lam-2, Laminin-like protein lam-2 in Caenorhabditis elegans [Q18823]

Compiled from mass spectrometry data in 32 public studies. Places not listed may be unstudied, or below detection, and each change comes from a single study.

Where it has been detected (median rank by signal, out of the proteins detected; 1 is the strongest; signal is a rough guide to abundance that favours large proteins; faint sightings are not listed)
gonad: #450 of 2500 (1 study)
young adult: #510 of 3000 (4 studies, 370 to 560)
whole animal: #640 of 4700 (4 studies, 380 to 780)
whole organism: #760 of 3800 (7 studies, 180 to 1100)
L4 larva: #780 of 3800 (2 studies, 660 to 900)
whole worm: #490 of 1400 (1 study)
whole body: #1000 of 5100 (9 studies, middle half 760 to 1300)
intestine: #750 of 2100 (1 study)
embryo: #720 of 1900 (1 study)
gravid adult: #980 of 3400 (1 study)
adult worm: #1000 of 2100 (1 study)
larva: #1500 of 3300 (1 study)
dauer larva: #1500 of 3100 (1 study)

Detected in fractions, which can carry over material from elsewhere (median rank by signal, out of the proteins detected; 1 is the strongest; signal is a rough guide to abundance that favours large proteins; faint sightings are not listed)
larva, soluble fraction: #210 of 790 (1 study)
whole animal, insoluble fraction: #680 of 3900 (1 study)
whole animal, polysomes: #620 of 2900 (1 study)
L4 larva, mitochondria: #1400 of 5900 (1 study)

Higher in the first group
polysome fraction of Caenorhabditis elegans | GCN1 mutant vs wild type, young | 1.7-fold (n=3)
insoluble protein aggregates from Caenorhabditis elegans | day 6 vs day 0, wild type | 2-fold (n=3)
whole adult Caenorhabditis elegans worms fed E. coli HT115 | ncl-1 RNAi vs control RNAi at adult day 2 | 1.5-fold (n=5)
whole wild-type Caenorhabditis elegans worms grown on E. coli | metformin (100 mM) vs untreated, in wild-type worms | 1.6-fold (n=3)

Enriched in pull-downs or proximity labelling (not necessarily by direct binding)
immunoprecipitates from wild-type Caenorhabditis elegans at day 5 of adulthood | anti-Lys48-linked polyubiquitin IP vs anti-FLAG control IP | 5.9-fold (n=3)

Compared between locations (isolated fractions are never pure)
Caenorhabditis elegans | gonad vs intestine, single-worm tissue | 1.6-fold higher (n=6)